Rhizobium favelukesii rplB (50S ribosomal protein L2)

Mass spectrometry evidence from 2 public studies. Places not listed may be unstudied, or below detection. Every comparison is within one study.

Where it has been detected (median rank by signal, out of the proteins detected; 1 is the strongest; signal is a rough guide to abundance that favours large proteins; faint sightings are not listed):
  cultured cells  no. 45 of 3300 (1 study)

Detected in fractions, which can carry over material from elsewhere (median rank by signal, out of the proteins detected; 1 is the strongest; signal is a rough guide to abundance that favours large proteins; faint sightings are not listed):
  cultured cells, membranes  no. 28 of 2800 (1 study)
  cultured cells, cytosol  no. 52 of 1800 (1 study)
  cultured cells, culture medium  no. 260 of 1000 (1 study)